# Bordetella pertussis BP3002 (RNB domain-containing protein)

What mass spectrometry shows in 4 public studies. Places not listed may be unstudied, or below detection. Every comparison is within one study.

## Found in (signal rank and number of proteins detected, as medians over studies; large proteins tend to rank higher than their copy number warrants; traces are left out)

cultured cells: rank 930 of 1500 (3 studies, 880 to 980)

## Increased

iron-depleted vs iron-replete medium, hfq mutant — Bordetella pertussis Tohama I cultured in Steiner-Scholte medium — 1.6-fold (n=4)

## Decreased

JN1 rplN 5'-UTR mutant vs wild type — Bordetella pertussis Tohama I bacterial cells grown in Stainer-Scholte medium — 1.9-fold (n=3)